== IgG constant region (A0A291NHF5), Felis catus ==

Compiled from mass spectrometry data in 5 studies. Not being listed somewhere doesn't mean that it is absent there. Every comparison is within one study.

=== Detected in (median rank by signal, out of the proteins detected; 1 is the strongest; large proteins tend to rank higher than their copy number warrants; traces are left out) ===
blood serum [no. 10 of 140 (1 study)]
brain [no. 430 of 1300 (1 study)]
renal medulla [no. 1400 of 2400 (1 study)]

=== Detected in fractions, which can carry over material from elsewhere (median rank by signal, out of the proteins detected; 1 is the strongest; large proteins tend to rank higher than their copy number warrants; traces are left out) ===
blood plasma, extracellular vesicles [no. 4 of 120 (1 study)]
kidney, amyloid fibril extract [no. 60 of 390 (1 study)]